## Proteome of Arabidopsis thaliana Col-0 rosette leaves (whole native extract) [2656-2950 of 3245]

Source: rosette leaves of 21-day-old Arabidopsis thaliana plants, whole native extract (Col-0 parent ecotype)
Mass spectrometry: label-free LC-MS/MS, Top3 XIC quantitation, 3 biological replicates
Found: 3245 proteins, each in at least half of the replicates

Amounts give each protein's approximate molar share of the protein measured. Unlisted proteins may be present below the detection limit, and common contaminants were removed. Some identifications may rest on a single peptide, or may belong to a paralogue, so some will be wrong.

| rank | symbol | protein | share (ppm) | seen in |
| --- | --- | --- | --- | --- |
| 2656 | RER3 | Protein RETICULATA-RELATED 3, chloroplastic | 2.8 | 2/3 |
| 2657 | At2g18990 | Thioredoxin domain-containing protein 9 homolog | 2.8 | 3/3 |
| 2658 | PAHX | Phytanoyl-CoA dioxygenase | 2.8 | 3/3 |
| 2659 | SKIP | SNW/SKI-interacting protein | 2.8 | 3/3 |
| 2660 | RFNR2 | Ferredoxin--NADP reductase, root isozyme 2, chloroplastic | 2.8 | 3/3 |
| 2661 | SIRB | Sirohydrochlorin ferrochelatase, chloroplastic | 2.8 | 3/3 |
| 2662 | VPS32.2 | Vacuolar protein sorting-associated protein 32 homolog 2 | 2.8 | 3/3 |
| 2663 | At1g71810 | Uncharacterized aarF domain-containing protein kinase At1g71810, chloroplastic | 2.8 | 2/3 |
| 2664 | PP2AB1 | Serine/threonine protein phosphatase 2A 55 kDa regulatory subunit B alpha isoform | 2.8 | 3/3 |
| 2665 | RPT6A | 26S proteasome regulatory subunit 8 homolog A | 2.8 | 3/3 |
| 2666 | PGLP2 | Phosphoglycolate phosphatase 2 | 2.8 | 2/3 |
| 2667 | CTPA1 | Carboxyl-terminal-processing peptidase 1, chloroplastic | 2.7 | 3/3 |
| 2668 | BT1 | Adenine nucleotide transporter BT1, chloroplastic/mitochondrial | 2.7 | 3/3 |
| 2669 | CYP18-1 | Peptidyl-prolyl cis-trans isomerase CYP18-1 | 2.7 | 2/3 |
| 2670 | RBG3 | Glycine-rich RNA-binding protein 3, mitochondrial | 2.7 | 2/3 |
| 2671 | AAC2 | ADP,ATP carrier protein 2, mitochondrial | 2.7 | 3/3 |
| 2672 | MIND1 | Septum site-determining protein minD homolog, chloroplastic | 2.7 | 2/3 |
| 2673 | RH8 | DEAD-box ATP-dependent RNA helicase 8 | 2.7 | 3/3 |
| 2674 | G6PD6 | Glucose-6-phosphate 1-dehydrogenase 6, cytoplasmic | 2.7 | 3/3 |
| 2675 | MEE40 | Pentatricopeptide repeat-containing protein At3g53700, chloroplastic | 2.6 | 3/3 |
| 2676 | At4g08350 | Putative transcription elongation factor SPT5 homolog 1 | 2.6 | 3/3 |
| 2677 | TOM7-1 | Mitochondrial import receptor subunit TOM7-1 | 2.6 | 3/3 |
| 2678 | At3g20670 | Probable histone H2A.2 | 2.6 | 2/3 |
| 2679 | EMB514 | Protein EMBRYO DEFECTIVE 514 | 2.6 | 3/3 |
| 2680 | LRX4 | Leucine-rich repeat extensin-like protein 4 | 2.6 | 3/3 |
| 2681 | ABCC1 | ABC transporter C family member 1 | 2.6 | 2/3 |
| 2682 | EXL3 | Protein EXORDIUM-like 3 | 2.6 | 2/3 |
| 2683 | EXO84B | Exocyst complex component EXO84B | 2.6 | 3/3 |
| 2684 | MORF2 | Multiple organellar RNA editing factor 2, chloroplastic | 2.6 | 3/3 |
| 2685 | At4g18930 | Cyclic phosphodiesterase | 2.6 | 3/3 |
| 2686 | AK1 | Aspartokinase 1, chloroplastic | 2.6 | 3/3 |
| 2687 | At1g07360 | Zinc finger CCCH domain-containing protein 4 | 2.6 | 3/3 |
| 2688 | NOL | Chlorophyll(ide) b reductase NOL, chloroplastic | 2.6 | 3/3 |
| 2689 | At3g59040 | Pentatricopeptide repeat-containing protein At3g59040 | 2.6 | 2/3 |
| 2690 | KEA3 | K(+) efflux antiporter 3, chloroplastic | 2.6 | 2/3 |
| 2691 | RLP51 | Receptor-like protein 51 | 2.6 | 3/3 |
| 2692 | MIK2 | MDIS1-interacting receptor like kinase 2 | 2.6 | 3/3 |
| 2693 | ISS1 | Aromatic aminotransferase ISS1 | 2.5 | 3/3 |
| 2694 | BIO2 | Biotin synthase, mitochondrial | 2.5 | 3/3 |
| 2695 | CML12 | Calmodulin-like protein 12 | 2.5 | 3/3 |
| 2696 | CYS3 | Cysteine proteinase inhibitor 3 | 2.5 | 3/3 |
| 2697 | TRPA1 | Tryptophan synthase alpha chain | 2.5 | 3/3 |
| 2698 | At5g50100 | Uncharacterized protein At5g50100, chloroplastic | 2.5 | 3/3 |
| 2699 | DSPTP1B | Dual specificity protein phosphatase 1B | 2.5 | 3/3 |
| 2700 | CRP1 | Pentatricopeptide repeat-containing protein At5g42310, chloroplastic | 2.5 | 3/3 |
| 2701 | MPK8 | Mitogen-activated protein kinase 8 | 2.5 | 3/3 |
| 2702 | EIN2 | Ethylene-insensitive protein 2 | 2.5 | 3/3 |
| 2703 | ARASP | Membrane metalloprotease ARASP, chloroplastic | 2.5 | 3/3 |
| 2704 | CKA4 | Casein kinase II subunit alpha-4, chloroplastic | 2.5 | 3/3 |
| 2705 | At1g67900 | BTB/POZ domain-containing protein At1g67900 | 2.5 | 3/3 |
| 2706 | At4g36390 | CDK5RAP1-like protein | 2.5 | 3/3 |
| 2707 | APL3 | Glucose-1-phosphate adenylyltransferase large subunit 3, chloroplastic | 2.5 | 3/3 |
| 2708 | RBL15 | Rhomboid-like protein 15 | 2.5 | 3/3 |
| 2709 | PHB4 | Prohibitin-4, mitochondrial | 2.4 | 3/3 |
| 2710 | OS9 | Protein OS-9 homolog | 2.4 | 3/3 |
| 2711 | PAP5 | Probable plastid-lipid-associated protein 5, chloroplastic | 2.4 | 2/3 |
| 2712 | HEL | Hevein-like preproprotein | 2.4 | 2/3 |
| 2713 | LIG1 | DNA ligase 1 | 2.4 | 3/3 |
| 2714 | ABCB2 | ABC transporter B family member 2 | 2.4 | 3/3 |
| 2715 | EHD1 | EH domain-containing protein 1 | 2.4 | 3/3 |
| 2716 | SYT5 | Synaptotagmin-5 | 2.4 | 3/3 |
| 2717 | UGLYAH | (S)-ureidoglycine aminohydrolase | 2.4 | 3/3 |
| 2718 | G6PD2 | Glucose-6-phosphate 1-dehydrogenase 2, chloroplastic | 2.4 | 2/3 |
| 2719 | RPP8 | Disease resistance protein RPP8 | 2.4 | 3/3 |
| 2720 | CUL3A | Cullin-3A | 2.4 | 3/3 |
| 2721 | SSRP1 | FACT complex subunit SSRP1 | 2.4 | 3/3 |
| 2722 | At1g78140 | Uncharacterized methyltransferase At1g78140, chloroplastic | 2.4 | 3/3 |
| 2723 | At5g59250 | D-xylose-proton symporter-like 3, chloroplastic | 2.3 | 3/3 |
| 2724 | VSR3 | Vacuolar-sorting receptor 3 | 2.3 | 3/3 |
| 2725 | At1g07550 | Probable LRR receptor-like serine/threonine-protein kinase At1g07550 | 2.3 | 3/3 |
| 2726 | LGALDH | L-galactose dehydrogenase | 2.3 | 3/3 |
| 2727 | At1g22430 | Alcohol dehydrogenase-like 1 | 2.3 | 2/3 |
| 2728 | At4g26870 | Aspartate--tRNA ligase 1, cytoplasmic | 2.3 | 3/3 |
| 2729 | ABCC2 | ABC transporter D family member 2, chloroplastic | 2.3 | 3/3 |
| 2730 | At3g49140 | Uncharacterized protein At3g49140 | 2.3 | 3/3 |
| 2731 | VPS39 | Vacuolar sorting protein 39 | 2.3 | 3/3 |
| 2732 | VIII-1 | Myosin-1 | 2.3 | 3/3 |
| 2733 | NOA1 | NO-associated protein 1, chloroplastic/mitochondrial | 2.3 | 3/3 |
| 2734 | RPI4 | Probable ribose-5-phosphate isomerase 4, chloroplastic | 2.3 | 3/3 |
| 2735 | CKS2 | Cyclin-dependent kinases regulatory subunit 2 | 2.3 | 3/3 |
| 2736 | SOBIR1 | Leucine-rich repeat receptor-like serine/threonine/tyrosine-protein kinase SOBIR1 | 2.3 | 3/3 |
| 2737 | OMR1 | Threonine dehydratase biosynthetic, chloroplastic | 2.3 | 3/3 |
| 2738 | VPS26B | Vacuolar protein sorting-associated protein 26B | 2.3 | 3/3 |
| 2739 | CXXS1 | Thioredoxin-like protein CXXS1 | 2.3 | 3/3 |
| 2740 | GAUT4 | Probable galacturonosyltransferase 4 | 2.3 | 3/3 |
| 2741 | CB5-A | Cytochrome b5 isoform A | 2.2 | 2/3 |
| 2742 | At1g79260 | Peroxynitrite isomerase Rv2717c | 2.2 | 3/3 |
| 2743 | RABE1C | Ras-related protein RABE1c | 2.2 | 3/3 |
| 2744 | AIG2LD | AIG2-like protein D | 2.2 | 3/3 |
| 2745 | CRTISO | Prolycopene isomerase, chloroplastic | 2.2 | 2/3 |
| 2746 | RECA | DNA repair protein recA homolog 1, chloroplastic | 2.2 | 3/3 |
| 2747 | TIP41L | TIP41-like protein | 2.2 | 3/3 |
| 2748 | At2g41900 | Zinc finger CCCH domain-containing protein 30 | 2.2 | 2/3 |
| 2749 | RPS15AD | Small ribosomal subunit protein uS8x | 2.2 | 3/3 |
| 2750 | UGT74D1 | UDP-glycosyltransferase 74D1 | 2.2 | 2/3 |
| 2751 | CYP89A2 | Cytochrome P450 89A2 | 2.2 | 2/3 |
| 2752 | RGLG4 | E3 ubiquitin-protein ligase RGLG4 | 2.2 | 3/3 |
| 2753 | TUBB8 | Tubulin beta-8 chain | 2.2 | 2/3 |
| 2754 | UGT71B2 | UDP-glycosyltransferase 71B2 | 2.2 | 2/3 |
| 2755 | VPS24-1 | Vacuolar protein sorting-associated protein 24 homolog 1 | 2.2 | 2/3 |
| 2756 | NUDT14 | Nudix hydrolase 14, chloroplastic | 2.2 | 2/3 |
| 2757 | UGT73C5 | UDP-glycosyltransferase 73C5 | 2.2 | 3/3 |
| 2758 | MOS4 | Pre-mRNA-splicing factor SPF27 homolog | 2.2 | 3/3 |
| 2759 | ABCB27 | ABC transporter B family member 27 | 2.2 | 3/3 |
| 2760 | ELD1 | Glycosyltransferase-like KOBITO 1 | 2.1 | 3/3 |
| 2761 | EIF4B1 | Eukaryotic translation initiation factor 4B1 | 2.1 | 3/3 |
| 2762 | At2g25430 | Putative clathrin assembly protein At2g25430 | 2.1 | 2/3 |
| 2763 | NSI | GCN5-related N-acetyltransferase 2, chloroplastic | 2.1 | 3/3 |
| 2764 | SMT3 | 24-methylenesterol C-methyltransferase 3 | 2.1 | 2/3 |
| 2765 | ORRM2 | Organelle RRM domain-containing protein 2, mitochondrial | 2.1 | 3/3 |
| 2766 | CTPA3 | Carboxyl-terminal-processing peptidase 3, chloroplastic | 2.1 | 2/3 |
| 2767 | GLU2 | Ferredoxin-dependent glutamate synthase 2, chloroplastic | 2.1 | 2/3 |
| 2768 | At1g77840 | Probable eukaryotic translation initiation factor 5-2 | 2.1 | 2/3 |
| 2769 | RH5 | DEAD-box ATP-dependent RNA helicase 5 | 2.1 | 3/3 |
| 2770 | MPK3 | Mitogen-activated protein kinase 3 | 2.1 | 3/3 |
| 2771 | ALY2 | THO complex subunit 4B | 2.1 | 3/3 |
| 2772 | CXE5 | Probable carboxylesterase 5 | 2.1 | 3/3 |
| 2773 | VIP3 | WD repeat-containing protein VIP3 | 2.1 | 3/3 |
| 2774 | WDL5 | Protein WVD2-like 5 | 2.1 | 3/3 |
| 2775 | RH47 | DEAD-box ATP-dependent RNA helicase 47, mitochondrial | 2.1 | 2/3 |
| 2776 | UGT76C2 | UDP-glycosyltransferase 76C2 | 2.1 | 2/3 |
| 2777 | NUDT20 | Nudix hydrolase 20, chloroplastic | 2.1 | 3/3 |
| 2778 | ADF2 | Actin-depolymerizing factor 2 | 2.1 | 2/3 |
| 2779 | APR3 | 5'-adenylylsulfate reductase 3, chloroplastic | 2.1 | 3/3 |
| 2780 | GPT1 | Glucose-6-phosphate/phosphate translocator 1, chloroplastic | 2.1 | 2/3 |
| 2781 | HDT1 | Histone deacetylase HDT1 | 2.1 | 3/3 |
| 2782 | BCE2 | Lipoamide acyltransferase component of branched-chain alpha-keto acid dehydrogenase complex, mitochondrial | 2.1 | 2/3 |
| 2783 | At3g08680 | Probable inactive receptor kinase At3g08680 | 2.1 | 2/3 |
| 2784 | CCS | Copper chaperone for superoxide dismutase, chloroplastic/cytosolic | 2.1 | 2/3 |
| 2785 | PECT1 | Ethanolamine-phosphate cytidylyltransferase | 2.1 | 3/3 |
| 2786 | ACD11 | Accelerated cell death 11 | 2.1 | 3/3 |
| 2787 | PRMT10 | Protein arginine N-methyltransferase PRMT10 | 2.1 | 2/3 |
| 2788 | CID4 | Polyadenylate-binding protein-interacting protein 4 | 2.1 | 3/3 |
| 2789 | RRA3 | Arabinosyltransferase RRA3 | 2.1 | 3/3 |
| 2790 | RTNLB8 | Reticulon-like protein B8 | 2 | 2/3 |
| 2791 | SMD3B | Small nuclear ribonucleoprotein SmD3b | 2 | 2/3 |
| 2792 | RPS29A | Small ribosomal subunit protein uS14z/uS14y/uS14x | 2 | 3/3 |
| 2793 | AVPL1 | Pyrophosphate-energized membrane proton pump 2 | 2 | 2/3 |
| 2794 | FIP37 | FKBP12-interacting protein of 37 kDa | 2 | 3/3 |
| 2795 | At2g39795 | Uncharacterized protein At2g39795, mitochondrial | 2 | 3/3 |
| 2796 | TGD3 | Protein TRIGALACTOSYLDIACYLGLYCEROL 3, chloroplastic | 2 | 2/3 |
| 2797 | VAC14 | Protein VAC14 homolog | 2 | 3/3 |
| 2798 | CYP71 | Peptidyl-prolyl cis-trans isomerase CYP71 | 2 | 3/3 |
| 2799 | MIA40 | Mitochondrial intermembrane space import and assembly protein 40 homolog | 2 | 3/3 |
| 2800 | ARAC5 | Rac-like GTP-binding protein ARAC5 | 2 | 2/3 |
| 2801 | SWI3D | SWI/SNF complex subunit SWI3D | 1.9 | 2/3 |
| 2802 | FUC1 | Alpha-L-fucosidase 1 | 1.9 | 2/3 |
| 2803 | BGAL10 | Beta-galactosidase 10 | 1.9 | 3/3 |
| 2804 | TPR1 | Topless-related protein 1 | 1.9 | 3/3 |
| 2805 | REM19 | B3 domain-containing protein REM19 | 1.9 | 3/3 |
| 2806 | At4g28100 | Uncharacterized GPI-anchored protein At4g28100 | 1.9 | 3/3 |
| 2807 | IJ | Protein Iojap, chloroplastic | 1.9 | 2/3 |
| 2808 | LSM2 | Sm-like protein LSM2 | 1.9 | 2/3 |
| 2809 | CAR7 | Protein C2-DOMAIN ABA-RELATED 7 | 1.9 | 3/3 |
| 2810 | RABG3A | Ras-related protein RABG3a | 1.9 | 3/3 |
| 2811 | SCI1 | Style cell-cycle inhibitor 1 | 1.9 | 3/3 |
| 2812 | CCR4-1 | Carbon catabolite repressor protein 4 homolog 1 | 1.9 | 2/3 |
| 2813 | PPR336 | Small ribosomal subunit protein mS86 (rPPR1) | 1.9 | 3/3 |
| 2814 | SKP1B | SKP1-like protein 1B | 1.9 | 3/3 |
| 2815 | RPL21M | Large ribosomal subunit protein bL21m | 1.9 | 3/3 |
| 2816 | HISN7 | Bifunctional phosphatase IMPL2, chloroplastic | 1.9 | 2/3 |
| 2817 | PXG3 | Probable peroxygenase 3 | 1.9 | 3/3 |
| 2818 | IMPA6 | Importin subunit alpha-6 | 1.9 | 2/3 |
| 2819 | WAT1 | Protein WALLS ARE THIN 1 | 1.9 | 2/3 |
| 2820 | RBG4 | Glycine-rich RNA-binding protein 4, mitochondrial | 1.9 | 3/3 |
| 2821 | VPS25 | Vacuolar protein sorting-associated protein 25 | 1.9 | 2/3 |
| 2822 | CATHB3 | Cathepsin B-like protease 3 | 1.8 | 3/3 |
| 2823 | RPS15A | Small ribosomal subunit protein uS19u | 1.8 | 3/3 |
| 2824 | PAP10 | Probable plastid-lipid-associated protein 10, chloroplastic | 1.8 | 3/3 |
| 2825 | LPR2 | Multicopper oxidase LPR2 | 1.8 | 3/3 |
| 2826 | UXS5 | UDP-glucuronic acid decarboxylase 5 | 1.8 | 3/3 |
| 2827 | SE | Serrate RNA effector molecule | 1.8 | 2/3 |
| 2828 | At2g24580 | Probable sarcosine oxidase | 1.8 | 2/3 |
| 2829 | RS40 | Serine/arginine-rich splicing factor RS40 | 1.8 | 2/3 |
| 2830 | TIC | Protein TIME FOR COFFEE | 1.8 | 3/3 |
| 2831 | NOI4 | Protein NOI4 | 1.8 | 3/3 |
| 2832 | SNX2A | Sorting nexin 2A | 1.8 | 3/3 |
| 2833 | At1g08160 | Uncharacterized protein At1g08160 | 1.8 | 3/3 |
| 2834 | B'DELTA | Serine/threonine protein phosphatase 2A 55 kDa regulatory subunit B' delta isoform | 1.8 | 2/3 |
| 2835 | XTH8 | Probable xyloglucan endotransglucosylase/hydrolase protein 8 | 1.8 | 3/3 |
| 2836 | ACER | Alkaline ceramidase | 1.8 | 3/3 |
| 2837 | PEX4 | Protein PEROXIN-4 | 1.8 | 3/3 |
| 2838 | PRP40A | Pre-mRNA-processing protein 40A | 1.8 | 3/3 |
| 2839 | TIC32 | Short-chain dehydrogenase TIC 32, chloroplastic | 1.8 | 3/3 |
| 2840 | PAM16L2 | Mitochondrial import inner membrane translocase subunit PAM16 like 2 | 1.8 | 2/3 |
| 2841 | SAC9 | Probable phosphoinositide phosphatase SAC9 | 1.8 | 3/3 |
| 2842 | PFK7 | ATP-dependent 6-phosphofructokinase 7 | 1.8 | 3/3 |
| 2843 | PFD4 | Prefoldin subunit 4 | 1.7 | 2/3 |
| 2844 | FLA16 | Fasciclin-like arabinogalactan protein 16 | 1.7 | 3/3 |
| 2845 | UBC13 | Ubiquitin-conjugating enzyme E2 13 | 1.7 | 2/3 |
| 2846 | MDAR4 | Monodehydroascorbate reductase 4, peroxisomal | 1.7 | 3/3 |
| 2847 | MNS2 | Mannosyl-oligosaccharide 1,2-alpha-mannosidase MNS2 | 1.7 | 2/3 |
| 2848 | RAD23A | Probable ubiquitin receptor RAD23a | 1.7 | 2/3 |
| 2849 | ALY3 | THO complex subunit 4C | 1.7 | 3/3 |
| 2850 | CBSDUF1 | DUF21 domain-containing protein At4g14240 | 1.7 | 2/3 |
| 2851 | AKR4C8 | Aldo-keto reductase family 4 member C8 | 1.7 | 3/3 |
| 2852 | CPK8 | Calcium-dependent protein kinase 8 | 1.7 | 2/3 |
| 2853 | PTI11 | PTI1-like tyrosine-protein kinase 1 | 1.7 | 3/3 |
| 2854 | At1g28150 | UPF0426 protein At1g28150, chloroplastic | 1.7 | 2/3 |
| 2855 | TPS17 | Terpenoid synthase 17 | 1.7 | 2/3 |
| 2856 | TON1A | Protein TONNEAU 1a | 1.7 | 3/3 |
| 2857 | CSN8 | COP9 signalosome complex subunit 8 | 1.7 | 3/3 |
| 2858 | LEA14 | Probable desiccation-related protein LEA14 | 1.7 | 2/3 |
| 2859 | SYP61 | Syntaxin-61 | 1.7 | 3/3 |
| 2860 | PXN | Peroxisomal nicotinamide adenine dinucleotide carrier | 1.6 | 2/3 |
| 2861 | UBA2 | Ubiquitin-activating enzyme E1 2 | 1.6 | 3/3 |
| 2862 | COX6B-2 | Cytochrome c oxidase subunit 6b-2 | 1.6 | 3/3 |
| 2863 | PUX11 | Plant UBX domain-containing protein 11 | 1.6 | 3/3 |
| 2864 | C/VIF1 | Cell wall / vacuolar inhibitor of fructosidase 1 | 1.6 | 3/3 |
| 2865 | SGT1A | Protein SGT1 homolog A | 1.6 | 2/3 |
| 2866 | AATP1 | ADP,ATP carrier protein 1, chloroplastic | 1.6 | 2/3 |
| 2867 | UGT74E2 | UDP-glycosyltransferase 74E2 | 1.6 | 2/3 |
| 2868 | VPS35A | Vacuolar protein sorting-associated protein 35A | 1.6 | 2/3 |
| 2869 | EBM | Mannosylglycoprotein endo-beta-mannosidase | 1.6 | 3/3 |
| 2870 | At3g48460 | GDSL esterase/lipase At3g48460 | 1.6 | 3/3 |
| 2871 | FKBP17-1 | Peptidyl-prolyl cis-trans isomerase FKBP17-1, chloroplastic | 1.6 | 2/3 |
| 2872 | PRP31 | U4/U6 small nuclear ribonucleoprotein Prp31 homolog | 1.6 | 3/3 |
| 2873 | STL2P | SEC12-like protein 2 | 1.6 | 2/3 |
| 2874 | ILL2 | IAA-amino acid hydrolase ILR1-like 2 | 1.6 | 3/3 |
| 2875 | PNG1 | Peptide-N(4)-(N-acetyl-beta-glucosaminyl)asparagine amidase | 1.6 | 3/3 |
| 2876 | PRDA1 | Protein PEP-RELATED DEVELOPMENT ARRESTED 1, chloroplastic | 1.6 | 2/3 |
| 2877 | LRX3 | Leucine-rich repeat extensin-like protein 3 | 1.6 | 3/3 |
| 2878 | RBP47B' | Polyadenylate-binding protein RBP47B' | 1.6 | 2/3 |
| 2879 | At5g16150 | Plastidic glucose transporter 4 | 1.6 | 3/3 |
| 2880 | PBB1 | Proteasome subunit beta type-7-A | 1.6 | 3/3 |
| 2881 | AGD5 | ADP-ribosylation factor GTPase-activating protein AGD5 | 1.6 | 2/3 |
| 2882 | MED26C | Probable mediator of RNA polymerase II transcription subunit 26c | 1.6 | 3/3 |
| 2883 | PER50 | Peroxidase 50 | 1.6 | 3/3 |
| 2884 | ALY4 | THO complex subunit 4D | 1.6 | 3/3 |
| 2885 | ERD6 | Sugar transporter ERD6 | 1.6 | 3/3 |
| 2886 | ITPK4 | Inositol 1,3,4-trisphosphate 5/6-kinase 4 | 1.6 | 2/3 |
| 2887 | At5g65370 | Putative clathrin assembly protein At5g65370 | 1.5 | 3/3 |
| 2888 | At2g33840 | Tyrosine--tRNA ligase 1, cytoplasmic | 1.5 | 3/3 |
| 2889 | ARL8C | ADP-ribosylation factor-like protein 8c | 1.5 | 3/3 |
| 2890 | UBP24 | Ubiquitin carboxyl-terminal hydrolase 24 | 1.5 | 3/3 |
| 2891 | At1g04680 | Probable pectate lyase 1 | 1.5 | 2/3 |
| 2892 | PER32 | Peroxidase 32 | 1.5 | 2/3 |
| 2893 | SAD2 | Importin beta-like SAD2 | 1.5 | 3/3 |
| 2894 | GGP3 | Gamma-glutamyl peptidase 3 | 1.5 | 2/3 |
| 2895 | MPK6 | Mitogen-activated protein kinase 6 | 1.5 | 3/3 |
| 2896 | ECA1 | Calcium-transporting ATPase 1, endoplasmic reticulum-type | 1.5 | 3/3 |
| 2897 | TUBG1 | Tubulin gamma-1 chain | 1.5 | 3/3 |
| 2898 | PVA41 | Vesicle-associated protein 4-1 | 1.5 | 3/3 |
| 2899 | RAR1 | Cysteine and histidine-rich domain-containing protein RAR1 | 1.5 | 3/3 |
| 2900 | MEFG2 | Elongation factor G-2, mitochondrial | 1.5 | 3/3 |
| 2901 | NUDT6 | Nudix hydrolase 6 | 1.5 | 3/3 |
| 2902 | MSR2 | Protein MANNAN SYNTHESIS-RELATED 2 | 1.5 | 3/3 |
| 2903 | At1g50920 | Nucleolar GTP-binding protein 1 | 1.5 | 2/3 |
| 2904 | SPMS | Spermine synthase | 1.5 | 2/3 |
| 2905 | AL2 | PHD finger protein ALFIN-LIKE 2 | 1.5 | 3/3 |
| 2906 | SPT16 | FACT complex subunit SPT16 | 1.5 | 2/3 |
| 2907 | PSB27-2 | Photosystem II D1 precursor processing protein PSB27-H2, chloroplastic | 1.5 | 3/3 |
| 2908 | ACA1 | Calcium-transporting ATPase 1 | 1.5 | 2/3 |
| 2909 | PCO3 | Plant cysteine oxidase 3 | 1.5 | 2/3 |
| 2910 | CS26 | S-sulfo-L-cysteine synthase (O-acetyl-L-serine-dependent), chloroplastic | 1.5 | 3/3 |
| 2911 | TDX | TPR repeat-containing thioredoxin TDX | 1.5 | 2/3 |
| 2912 | NUP85 | Nuclear pore complex protein NUP85 | 1.5 | 2/3 |
| 2913 | TH2 | Bifunctional TH2 protein, mitochondrial | 1.5 | 3/3 |
| 2914 | RABG3C | Ras-related protein RABG3c | 1.5 | 3/3 |
| 2915 | SR45 | Serine/arginine-rich splicing factor SR45 | 1.5 | 3/3 |
| 2916 | ARP7 | Actin-related protein 7 | 1.5 | 2/3 |
| 2917 | GRV2 | DnaJ homolog subfamily C GRV2 | 1.4 | 2/3 |
| 2918 | PGIP2 | Polygalacturonase inhibitor 2 | 1.4 | 3/3 |
| 2919 | PEX22 | Peroxisome biogenesis protein 22 | 1.4 | 2/3 |
| 2920 | PGPS1 | CDP-diacylglycerol--glycerol-3-phosphate 3-phosphatidyltransferase 1, chloroplastic/mitochondrial | 1.4 | 2/3 |
| 2921 | SCPL35 | Serine carboxypeptidase-like 35 | 1.4 | 2/3 |
| 2922 | CYP71B6 | Cytochrome P450 71B6 | 1.4 | 2/3 |
| 2923 | PLA2-ALPHA | Phospholipase A2-alpha | 1.4 | 2/3 |
| 2924 | JAL34 | Jacalin-related lectin 34 | 1.4 | 2/3 |
| 2925 | AMPD | AMP deaminase | 1.4 | 3/3 |
| 2926 | TGH | G patch domain-containing protein TGH | 1.4 | 3/3 |
| 2927 | RPL37B | Large ribosomal subunit protein eL37y | 1.4 | 3/3 |
| 2928 | RPS17C | Small ribosomal subunit protein eS17x | 1.4 | 2/3 |
| 2929 | ACA11 | Putative calcium-transporting ATPase 11, plasma membrane-type | 1.4 | 2/3 |
| 2930 | SAT2 | Serine acetyltransferase 2 | 1.4 | 3/3 |
| 2931 | MED19A | Mediator of RNA polymerase II transcription subunit 19a | 1.4 | 2/3 |
| 2932 | MCD1 | Protein MULTIPLE CHLOROPLAST DIVISION SITE 1 | 1.4 | 2/3 |
| 2933 | THO5B | THO complex subunit 5B | 1.4 | 2/3 |
| 2934 | ORLIKE | Protein ORANGE-LIKE, chloroplastic | 1.3 | 2/3 |
| 2935 | TPR2 | Topless-related protein 2 | 1.3 | 3/3 |
| 2936 | XRN3 | 5'-3' exoribonuclease 3 | 1.3 | 3/3 |
| 2937 | TIF4A-3 | Eukaryotic initiation factor 4A-3 | 1.3 | 3/3 |
| 2938 | PUX1 | Plant UBX domain-containing protein 1 | 1.3 | 3/3 |
| 2939 | PCR1 | Protein PLANT CADMIUM RESISTANCE 1 | 1.3 | 2/3 |
| 2940 | EMB1187 | Probable ethanolamine kinase | 1.3 | 2/3 |
| 2941 | SRP19 | Signal recognition particle 19 kDa protein | 1.3 | 2/3 |
| 2942 | RPT2 | Root phototropism protein 2 | 1.3 | 2/3 |
| 2943 | GEM | GLABRA2 expression modulator | 1.3 | 2/3 |
| 2944 | PAGR | Protein PECTIC ARABINOGALACTAN SYNTHESIS-RELATED | 1.3 | 3/3 |
| 2945 | PA200 | Proteasome activator subunit 4 | 1.3 | 3/3 |
| 2946 | VAMP713 | Vesicle-associated membrane protein 713 | 1.3 | 2/3 |
| 2947 | At3g26560 | Probable pre-mRNA-splicing factor ATP-dependent RNA helicase DEAH5 | 1.3 | 3/3 |
| 2948 | M3KE1 | MAP3K epsilon protein kinase 1 | 1.3 | 2/3 |
| 2949 | PP2AB2 | Serine/threonine protein phosphatase 2A 55 kDa regulatory subunit B beta isoform | 1.3 | 3/3 |
| 2950 | YLMG1-1 | YlmG homolog protein 1-1, chloroplastic | 1.3 | 2/3 |